Title: Klc4 – Kinesin light chain 4 in Mus musculus

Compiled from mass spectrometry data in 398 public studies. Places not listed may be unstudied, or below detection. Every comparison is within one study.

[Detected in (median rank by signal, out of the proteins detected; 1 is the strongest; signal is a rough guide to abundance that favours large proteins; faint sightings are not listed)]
- large intestine | #350 of 7300 (1 study)
- intestine | #750 of 7600 (3 studies, 570 to 1500)
- gonadal adipose tissue | #760 of 6400 (1 study)
- kidney glomerulus | #1000 of 8800 (1 study)
- colon epithelium (Mus musculus with Citrobacter rodentium) | #1100 of 6300 (1 study)
- colon epithelial cells | #1100 of 6800 (3 studies, 750 to 1800)
- Hoxb8-derived neutrophils | #860 of 3900 (1 study)
- distal colon | #1100 of 6000 (1 study)
- cecum | #960 of 4200 (1 study)
- colonic mucus | #580 of 1500 (1 study)
- mast cells | #1200 of 6600 (1 study)
- ileum | #1200 of 6100 (1 study)
- proximal colon | #1200 of 5900 (1 study)
- C2C12 cells | #1500 of 7200 (1 study)
- diaphragm | #1300 of 6100 (1 study)
- kidney tubules | #1400 of 6100 (2 studies, 1200 to 1500)
- small intestine | #1400 of 6000 (2 studies, 360 to 2400)
- colon (Mus musculus with Citrobacter rodentium) | #1200 of 4700 (1 study)
- intestinal crypts | #1100 of 3800 (2 studies, 770 to 1500)
- pancreas | #1700 of 7400 (2 studies, 1200 to 2300)
- gastric epithelial cells | #1400 of 4400 (1 study)
- kidney | #1500 of 5100 (23 studies, middle half 1300 to 1900)
- lung fibroblasts | #1900 of 7100 (1 study)
- posterior presomitic mesoderm | #2000 of 7400 (1 study)
- small intestine epithelium | #1500 of 4200 (2 studies, 1300 to 1700)
- iKras PDAC cells | #1600 of 5100 (1 study)
- embryonic cerebral cortex | #1800 of 6200 (2 studies, 1400 to 2300)
- γδT17 cells | #1800 of 6100 (1 study)
- skeletal muscle | #1700 of 5100 (4 studies, 580 to 3800)
- ovary | #2000 of 6900 (2 studies, 240 to 3700)
- cultured microglia | #2000 of 7000 (1 study)
- Hoxb8 progenitor cells | #1700 of 4800 (1 study)
- glomeruli | #2400 of 9700 (1 study)
- colon absorptive progenitor cells | #1000 of 1600 (1 study)
- intestinal epithelial cells | #2100 of 7300 (1 study)
- alveolar type 2 cells | #1500 of 3700 (1 study)
- colon enterocytes | #990 of 1500 (1 study)
- spermatocytes | #2100 of 7000 (1 study)
- lung neutrophils | #1700 of 4200 (1 study)
- neocortex | #1800 of 5100 (1 study)
- naive CD4+ T cells | #1700 of 4200 (2 studies, 1300 to 2000)
- pancreatic cancer organoids | #1800 of 5100 (1 study)
- visceral adipose tissue | #2100 of 6300 (2 studies, 1500 to 2600)
- Paneth cells (Mus musculus with Salmonella enterica) | #1800 of 4600 (1 study)
- kidney cortex | #1100 of 1800 (1 study)
- retina | #1900 of 5300 (6 studies, 1600 to 2600)
- colon crypt stem cells | #1100 of 1600 (1 study)
- hepatocytes | #2200 of 6600 (3 studies, 1000 to 4500)
- lung | #2200 of 6300 (15 studies, middle half 1300 to 2600)
- Paneth cells | #1900 of 4600 (1 study)
- glomerulus | #2000 of 5100 (4 studies, 1700 to 2300)
- stomach | #2500 of 7700 (3 studies, 550 to 3100)
- neural retina | #2200 of 6200 (2 studies, 1600 to 2900)
- bone marrow neutrophils | #1800 of 4100 (2 studies, 1700 to 2000)
- thymus | #2500 of 7800 (3 studies, 2300 to 5000)
- midbrain | #2000 of 5100 (1 study)
- colon | #1700 of 3400 (11 studies, middle half 1400 to 1800)
- liver | #2100 of 5200 (66 studies, middle half 1600 to 2500)
- microglia | #2300 of 6100 (8 studies, middle half 1800 to 3400)
- blastocyst | #1900 of 4300 (2 studies, 1600 to 2200)
- jejunum | #2200 of 5400 (3 studies, 2000 to 3200)
- heart left ventricle | #2100 of 5000 (3 studies, 1700 to 2300)
- spleen | #2500 of 7500 (7 studies, 830 to 4500)
- podocytes | #2200 of 5500 (2 studies, 2100 to 2200)
- intestinal organoids | #2000 of 4600 (3 studies, 1400 to 3100)
- gonadal white adipocytes | #2600 of 7600 (1 study)
- activated CD4+ T cells | #2100 of 4800 (1 study)
- embryo head | #2600 of 7400 (1 study)
- pancreatic islets | #2300 of 5900 (5 studies, 290 to 3700)
- heart | #2100 of 4700 (16 studies, middle half 1600 to 2600)
- induced regulatory T cells | #1900 of 3800 (1 study)
- subcutaneous adipose tissue | #2400 of 6200 (2 studies, 2300 to 2600)
- anterior presomitic mesoderm | #2700 of 7500 (1 study)
- spermatogonia | #2600 of 7300 (1 study)
- striatum | #2500 of 6500 (5 studies, 2000 to 3900)
- left atrium | #2300 of 5300 (2 studies, 2100 to 2400)
- cortical thymic epithelial cells | #1700 of 2900 (1 study)
- reticulocytes | #1700 of 2700 (1 study)
- somites | #2800 of 7500 (1 study)
- reprogrammed hepatocytes | #2000 of 3800 (1 study)
- BV-2 cells | #3000 of 8100 (1 study)
- granulosa cells | #1900 of 3200 (1 study)
- pancreatic cancer cells | #2800 of 7100 (1 study)
- immortalized bone marrow-derived macrophages | #2300 of 4800 (4 studies, 1700 to 4200)
- sublingual gland | #2100 of 3900 (1 study)
- brain | #2900 of 7400 (13 studies, middle half 2600 to 3500)
- bEnd.3 cells | #2500 of 5300 (2 studies, 2000 to 2900)
- T cells | #2900 of 7400 (1 study)
- right atrium | #2500 of 5500 (2 studies, 2400 to 2700)
- embryo | #2600 of 5700 (1 study)
- B cells | #2800 of 6800 (2 studies, 2600 to 3100)
- AML cells | #2600 of 5600 (1 study)
- B16 cells | #2600 of 5600 (1 study)
- olfactory bulb | #2100 of 3600 (3 studies, 1500 to 3900)
- left ventricle | #2500 of 4900 (3 studies, 2400 to 3800)
- testis | #2900 of 6600 (6 studies, 1400 to 4100)
- subcutaneous white adipose tissue | #3000 of 7100 (2 studies, 790 to 5100)
- round spermatids | #3000 of 7000 (1 study)
- bone marrow-derived dendritic cells | #2000 of 3200 (1 study)
- submandibular gland | #2200 of 3900 (1 study)
- cardiac outflow tract | #2900 of 6200 (1 study)
- spinal cord stem cell cultures | #2600 of 4900 (1 study)
- Hepa 1-6 cells | #3300 of 7800 (1 study)
- thalamus | #3500 of 8800 (1 study)
- spleen B cells | #2900 of 5900 (2 studies, 2500 to 3200)
- Ba/F3 cells | #2800 of 5700 (1 study)
- adipose tissue | #3000 of 6500 (1 study)
- astrocytes | #3100 of 6800 (2 studies, 2800 to 3400)
- embryonic stem cells | #2800 of 5700 (14 studies, middle half 2600 to 3700)
- right ventricle | #2600 of 4900 (2 studies, 2500 to 2800)
- liver sinusoidal endothelial cells | #3100 of 6500 (1 study)
- Th2 cells | #3200 of 7200 (2 studies, 2600 to 3900)
- macrophages | #2800 of 5500 (2 studies, 2200 to 3500)
- primary hepatocytes | #2700 of 4900 (2 studies, 2300 to 3100)
- Hoxb8-derived macrophages | #2800 of 5100 (2 studies, 2700 to 2800)
- cortical astrocytes | #3100 of 6500 (1 study)
- AML12 cells | #2500 of 4100 (3 studies, 2400 to 4000)
- brain endothelial cells | #2700 of 4900 (4 studies, 1800 to 3900)
- embryonic fibroblasts | #3200 of 6800 (11 studies, middle half 2800 to 4500)
- MH22a cells | #3100 of 6300 (1 study)
- brown adipose tissue | #2900 of 5300 (6 studies, 1400 to 3600)
- NIH-3T3 cells | #3100 of 6200 (2 studies, 2100 to 4100)
- fetal liver HSPCs | #2400 of 3800 (1 study)
- marginal zone B cells | #2800 of 4900 (1 study)
- splenic marginal zone B cells | #2800 of 4900 (1 study)
- bone marrow | #3500 of 7600 (2 studies, 1100 to 5800)
- cerebral cortex | #3300 of 6600 (5 studies, 1500 to 4100)
- hippocampus | #2900 of 5200 (10 studies, middle half 2200 to 3400)
- spinal cord neural stem cells | #3000 of 5400 (1 study)
- IMG microglial cells | #3600 of 7700 (2 studies, 2800 to 4300)
- lung tumor | #2900 of 5000 (2 studies, 2300 to 3400)
- B16-F10 cells | #3500 of 7400 (1 study)
- skin fibroblasts | #3000 of 5400 (1 study)
- blood myeloid cells | #3200 of 6000 (1 study)
- cortical neurons (Mus musculus with West Nile virus) | #2900 of 4800 (1 study)
- cortical GFP-negative cells | #2900 of 4700 (1 study)
- forebrain | #3700 of 7600 (1 study)
- CD4+ T cells | #3600 of 7200 (4 studies, 2400 to 4700)
- C2C12 myotubes | #3100 of 5300 (2 studies, 2200 to 4100)
- glomerular endothelial cells | #2700 of 4000 (1 study)
- bone marrow-derived macrophages | #3400 of 6300 (6 studies, 1800 to 4200)
- hematopoietic progenitor cells | #3500 of 6600 (1 study)
- activated B cells | #3800 of 7800 (2 studies, 3000 to 4700)
- peritoneal macrophages | #3600 of 6800 (1 study)
- mIMCD3 cells | #3200 of 5500 (1 study)
- aorta | #3000 of 4600 (2 studies, 2900 to 3000)
- CGR8 cells | #3400 of 6000 (1 study)
- mini-oocytes | #3500 of 6000 (1 study)
- fibroblasts | #4000 of 7900 (1 study)
- spinal cord macrophages | #4100 of 8400 (1 study)
- head | #3400 of 5800 (1 study)
- dorsal root ganglion | #4000 of 7900 (3 studies, 3500 to 4300)
- MutuDC cells | #3600 of 6400 (1 study)
- splenic red pulp macrophages | #3600 of 6400 (1 study)
- lymph node T cells | #3800 of 7000 (1 study)
- liver-recruited macrophages | #3100 of 4600 (1 study)
- sciatic nerve | #3700 of 6700 (4 studies, 810 to 4200)
- RAW264.7 cells | #3500 of 5700 (2 studies, 3200 to 3900)
- cortical neurons | #3600 of 6000 (5 studies, 2000 to 3700)
- epididymal white adipose tissue | #3500 of 5500 (4 studies, 2200 to 4100)
- peritoneal exudate cells | #3300 of 4700 (1 study)
- thoracic aorta | #4300 of 7900 (1 study)
- cytotoxic T cells | #4000 of 6800 (2 studies, 3800 to 4100)
- prefrontal cortex | #3400 of 5100 (3 studies, 3300 to 4100)
- gastruloids | #3500 of 5000 (1 study)
- blood progenitor cells | #4500 of 8300 (1 study)
- cerebellum | #3900 of 6300 (4 studies, 2000 to 4000)
- LLC cells | #3700 of 5500 (1 study)
- hypothalamus | #4000 of 6000 (1 study)
- hepatoma cells | #4700 of 8600 (1 study)
- hippocampal neurons | #4400 of 7300 (2 studies, 4100 to 4700)
- N9 microglia | #4100 of 6300 (1 study)
- tenocytes | #4200 of 6200 (1 study)
- primary neurons | #5100 of 9200 (1 study)
- CD8+ T cells | #4600 of 7000 (4 studies, 4400 to 4800)
- NSC-34 cells | #4400 of 6300 (1 study)
- MIN6 cells | #5600 of 8300 (1 study)

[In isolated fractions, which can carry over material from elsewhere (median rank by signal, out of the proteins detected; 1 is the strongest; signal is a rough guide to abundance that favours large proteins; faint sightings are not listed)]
- liver, extracellular matrix | #550 of 2800 (1 study)
- lung, extracellular vesicles | #660 of 3600 (1 study)
- liver, post-nuclear supernatant | #700 of 3800 (1 study)
- kidney, nuclear extract | #1200 of 7200 (1 study)
- hippocampus, synaptosomes | #1300 of 5000 (1 study)
- bone marrow, cytoplasm | #1700 of 7300 (1 study)
- C2C12 cells, cytoplasm | #1600 of 6900 (1 study)
- liver, nuclear extract | #1800 of 6500 (1 study)
- liver, cytoplasm | #1900 of 6600 (1 study)
- lung, nuclear extract | #2100 of 7400 (1 study)
- striatum, synaptosomes | #2300 of 7800 (1 study)

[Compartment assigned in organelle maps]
- actin-binding proteins | cortical neurons, primary neurons
- cytoplasm | liver

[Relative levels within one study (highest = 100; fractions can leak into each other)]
- large intestine 100, kidney 92, small intestine 69, stomach 66, down to bone marrow 25
- fractions of neural stem cells: cytosol 100, whole 56, nucleus 23

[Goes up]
- primary B cells from mouse lymph nodes, activated in culture | rapamycin vs no rapamycin, both with anti-IgM + anti-CD40 + IL-4 | 2.6× (n=3)
- primary B cells from mouse lymph nodes | MYCi361 vs untreated, both activated | 1.7× (n=3)
- cultured Kras-driven mouse cancer cells (PMXS vector control line) | 24 h starvation vs untreated | 1.3× (n=3)
- CD8+ T cells from wild-type mice | Foxk1 knockout vs wild type, CD3/CD28 stimulation for 24 h | 1.6× (n=4)
- EpCAM+ colonic epithelial cells sorted from distal colon of C57BL/6 mice | C. rodentium-attached vs non-attached cells, wild-type infection at 6 dpi | 1.3× (n=3)
- mouse embryonic fibroblasts and early iPSC colonies during reprogramming with Yamanaka factors | day 3 vs day 0 of reprogramming, wild-type | 1.9× (n=3)
- mouse EPP2 pancreatic cancer cells with doxycycline-induced Cas9 | 50 nM rapamycin (40 h) vs DMSO in Ctu1 knockout cells | 1.6× (n=5)
- mouse EPP2 pancreatic cancer cells with doxycycline-induced Cas9 | 50 nM rapamycin (40 h) vs DMSO in Elp3 knockout cells | 1.6× (n=5)
- medium conditioned for 24 h by gonadal white adipose tissue adipocytes from high-fat-diet-fed mice | medium from Atg7 knockout adipocytes vs medium from wild type adipocytes, both on high-fat diet | 1.5× (n=4)
- neutrophils differentiated from mouse Hoxb8 cells for 4 days vs mouse Hoxb8 cell-derived progenitors, before differentiation | day 4 neutrophils vs day 0 progenitors, control cells | 2.9× (n=3)
- mini-gut organoids grown from mouse Lgr5+ intestinal stem cells in Matrigel | differentiated enterocyte-like state (Wnt inhibition with IWP-2) vs crypt-like state (Wnt stimulation with CHIR99021) | 3.5× (n=3)
- mini-gut organoids grown in Matrigel from mouse Lgr5+ intestinal stem cells | differentiated (Wnt inhibition, IWP-2) vs crypt-like (Wnt stimulation, CHIR99021) | 3.5× (n=3)
- mouse kidney medullary (KM) cells | ethanol vs untreated, in Bbs4 knockout cells | quantified only in Bbs4 KO EtOH (n=3)
- cytoplasmic fraction of livers from 3-month-old C57BL/6 mice | hepatocyte-specific Atg7 knockout vs control | 1.9×
- allograft tumors of mouse melanoma cells grown in C57BL/6 mice | Ndufs4 knockout vs non-targeting control | 1.4× (n=4)
- mouse RAW264.7 macrophage cell line | IFN-γ and LPS (24 h) vs untreated | 2.5× (n=3, technical repeats)
- mouse RAW264.7 macrophage cell line | IL-4 (48 h) vs untreated | 2.4× (n=3, technical repeats)
- RAW264.7-Dox-Cas9 mouse macrophage cells with Cas9 induced by doxycycline | Psmb7 knockout vs ROSA control knockout, untreated | 1.5× (n=3)
- RAW264.7-Dox-Cas9 mouse macrophage cells with Cas9 induced by doxycycline | Psmb7 knockout vs ROSA control knockout, both stimulated with LPS | 1.6× (n=3)
- testis of 11-month-old male mice | human aromatase overexpression (AROM+) vs wild type | 1.7× (n=3)

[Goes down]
- secreted proteins in concentrated culture supernatant of mouse 9091 pancreatic cancer cells | trametinib plus nintedanib (3 days) vs untreated | 2.2× (n=3)
- secreted proteins in concentrated culture supernatant of mouse 9091 pancreatic cancer cells | trametinib plus nintedanib (7 days) vs untreated | 2.1× (n=3)
- primary B cells from mouse lymph nodes, activated in culture | LPS + IL-4 stimulation vs naive | 2× (n=3)
- primary B cells from mouse lymph nodes | activated vs naive | 2.7× (n=3)
- B cells purified from lymph nodes of adult C57BL/6 mice | anti-IgM + anti-CD40 (40 h) vs naive | 1.7× (n=3)
- B cells purified from lymph nodes of adult C57BL/6 mice | anti-IgM + anti-CD40 + IL-4 (40 h) vs naive | 1.6× (n=3)
- B cells purified from lymph nodes of adult C57BL/6 mice | anti-IgM + IL-4 (40 h) vs naive | 1.7× (n=3)
- primary CD4+ T cells from mice transduced with an empty vector | CD3/CD28 activation for 48 h vs non-stimulated, empty vector | 1.6× (n=4)
- CD8+ T cells from wild-type mice | CD3/CD28 stimulation for 48 h vs not stimulated, Foxk1 knockout | 2.1× (n=4)
- mouse embryonic fibroblasts and early iPSC colonies during reprogramming with Yamanaka factors | CYLD-deficient vs wild-type, day 4 of reprogramming | 2× (n=3)
- epiblast-like cells differentiated for 48 h from mouse J1 embryonic stem cells vs naive mouse J1 embryonic stem cells cultured in 2i/LIF | epiblast-like cells (48 h differentiation) vs naive embryonic stem cells, both wild type | 3.4× (n=3)
- mouse embryonic stem cell-derived gastruloids | 72 h vs 0 h | 1.5× (n=3)
- RNA-crosslinked protein interface fraction (OOPS) of mouse iKras pancreatic ductal adenocarcinoma cells | Kras G12D induction (doxycycline 24 h) vs uninduced | 2.7× (n=6)
- organic phase (non-RNA-bound) protein fraction (OOPS) of mouse iKras pancreatic ductal adenocarcinoma cells | Kras G12D induction (doxycycline 24 h) vs uninduced | 1.6× (n=8)
- immortalized mouse macrophages with CRISPR MARCKS knockout | LPS (24 h) vs untreated, in MARCKS knockout cells | 2.9× (n=3)
- kidney of adult mice | unilateral ureteral obstruction vs sham operation | 1.5× (n=5)
- cytoplasmic fraction of livers from 3-month-old C57BL/6 mice | p62 T352A knock-in vs p62 wild type, both with hepatocyte Atg7 knockout | 1.7×
- primary hepatocytes isolated from liver of adult male C57BL/6NTac mice and 2D-cultured vs liver of adult male C57BL/6NTac mice | 24 h 2D culture of primary hepatocytes vs whole liver | 3.1× (n=8)

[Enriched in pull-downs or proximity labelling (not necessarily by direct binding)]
- streptavidin pull-downs of biotinylated proteins from cortex of adult mice with astrocyte-specific AAV expression | astrocyte TurboID pull-down vs tdTomato control pull-down, both PBS-injected | quantified only in TurboID PBS (n=3)
- streptavidin pull-downs of biotinylated proteins from cortex of adult mice with astrocyte-specific AAV expression | astrocyte TurboID pull-down vs tdTomato control pull-down, both LPS-injected | quantified only in TurboID LPS (n=3)
- streptavidin pull-downs of TurboID-biotinylated proteins from mouse N2a neuroblastoma cells stably expressing TurboID, labelled with 50 µM biotin for 30 min | BIN1 isoform 1-TurboID vs cytosolic TurboID proximity labeling | 10× (n=3)
- streptavidin pull-downs of APEX2-biotinylated proteins from the striatum of adult mice with Anxa1-Cre-targeted dopamine axons | Anxa1-Cre APEX2 pull-down vs Cre-negative control, Lrrk2 G2019S vehicle | quantified only in G2019S vehicle (n=3)

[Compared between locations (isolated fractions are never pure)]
- Mus musculus | villi vs crypts, both pair-fed | 1.7× higher (n=7)
- Mus musculus | kidney vs brain | 1.6× higher (n=2)
- Mus musculus nuclear extract | kidney vs liver, ZT4 | 2× higher (n=3)
- Mus musculus nuclear extract | kidney vs liver, ZT7 | 1.8× higher (n=3)
- Mus musculus | abscess vs cortex, 4 days post infection | quantified only in Cortex 4 dpi (n=3)
- Mus musculus nuclear extract | lung vs liver, ZT7 | 1.6× lower (n=3)
- mouse neural stem cells | nucleus vs whole cell input | 2.4× lower (n=4)
- mouse neural stem cells | nucleus vs cytosol | 4.3× lower (n=4)
- Mus musculus | podocytes vs endothelial cells | 1.5× higher (n=5)

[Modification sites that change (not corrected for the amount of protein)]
- S18 phosphorylation (Q9DBS5): liver of mice | long-acting glucagon analogue vs vehicle, chow diet | 3× higher (n=4)
- S460 phosphorylation (Q9DBS5): mouse Ba/F3 pro-B cells expressing JAK2 V617F | Ybx1 shRNA knockdown vs non-targeting shRNA | 2.1× lower (n=4)
- S460 phosphorylation (Q9DBS5): mouse Ba/F3 cells expressing FLT3-ITD with the insertion in the juxtamembrane domain | quizartinib (24 h) vs untreated | 2.1× higher (n=4)
- S460 phosphorylation (Q9DBS5): mouse embryonic stem cells (E14TG2a) differentiated towards epiblast-like cells | 72 h of epiblast-like cell induction vs untreated | quantified only in 0 min (n=4)
- S460 phosphorylation (Q9DBS5): mouse embryonic stem cells grown in SILAC medium | etoposide (0.5 µM, 4 h) vs untreated | 2.3× lower (n=2)
- S460 phosphorylation (Q9DBS5): liver of mice | long-acting glucagon analogue vs vehicle, chow diet | 2.2× lower (n=4)
- S565 phosphorylation (Q9DBS5): mouse 3T3-L1 adipocytes differentiated in culture | dexamethasone vs untreated, both insulin-stimulated | 1.9× higher (n=4)
- S565 phosphorylation (Q9DBS5): mouse 3T3-L1 adipocytes differentiated in culture | dexamethasone vs untreated, both unstimulated | 1.7× higher (n=4)
- S565 phosphorylation (Q9DBS5): mouse Ba/F3 cells expressing FLT3-ITD with the insertion in the juxtamembrane domain | quizartinib (24 h) vs untreated | 2.3× higher (n=4)
- S565 phosphorylation (Q9DBS5): ULK1/ULK2 double knockout mouse embryonic fibroblasts | HBSS starvation (1 h) vs fed DMEM, in ULK1-re-expressing cells | 1.6× higher (n=5)
- S565 phosphorylation (Q9DBS5): mouse NMuMG mammary epithelial cells stably expressing the indicated construct | Fgfr2 lacking exon 18 vs full-length Fgfr2 | 1.5× lower (n=4)
- S566 phosphorylation (Q9DBS5): 3T3-L1 adipocytes differentiated in culture from fibroblasts | insulin stimulation vs no insulin, both untreated | 5.5× lower (n=4)
- S590 phosphorylation (Q9DBS5): mouse 3T3-L1 adipocytes differentiated in culture | dexamethasone vs untreated, both insulin-stimulated | 2.1× higher (n=4)
- S590 phosphorylation (Q9DBS5): mouse 3T3-L1 adipocytes differentiated in culture | dexamethasone vs untreated, both unstimulated | 1.9× higher (n=4)
- S590 phosphorylation (Q9DBS5): mouse Ba/F3 pro-B cells expressing JAK2 | JAK2 V617F vs wild-type JAK2, both untreated | 2× lower (n=4)
- S590 phosphorylation (Q9DBS5): mouse Ba/F3 cells expressing FLT3-ITD with the insertion in the juxtamembrane domain | quizartinib (24 h) vs untreated | 2.2× higher (n=4)
- S590 phosphorylation (Q9DBS5): mouse NIH3T3 cell clones stably expressing human Erk1 | day 3 vs day 1 after plating, Erk1 R84H | 7.5× lower (n=3)
- S590 phosphorylation (Q9DBS5): mouse NIH3T3 cell clones stably expressing human Erk1 | BVD-523 vs no inhibitor, wild-type Erk1, day 3 | 3.8× lower (n=3)
- S590 phosphorylation (Q9DBS5): mouse NIH3T3 cell clones stably expressing human Erk1 | BVD-523 vs no inhibitor, Erk1 R84S, day 3 | 4.9× lower (n=3)
- S590 phosphorylation (Q9DBS5): mouse NMuMG mammary epithelial cells stably expressing the indicated construct | Fgfr2 lacking exon 18 vs full-length Fgfr2 | 1.7× lower (n=4)
- S611 phosphorylation (Q9DBS5): mouse 3T3-L1 adipocytes differentiated in culture | chronic insulin vs untreated, both insulin-stimulated | 1.8× lower (n=4)
- S611 phosphorylation (Q9DBS5): mouse 3T3-L1 adipocytes differentiated in culture | dexamethasone vs untreated, both insulin-stimulated | 2.5× higher (n=4)
- S611 phosphorylation (Q9DBS5): mouse 3T3-L1 adipocytes differentiated in culture | dexamethasone vs untreated, both unstimulated | 2.3× higher (n=4)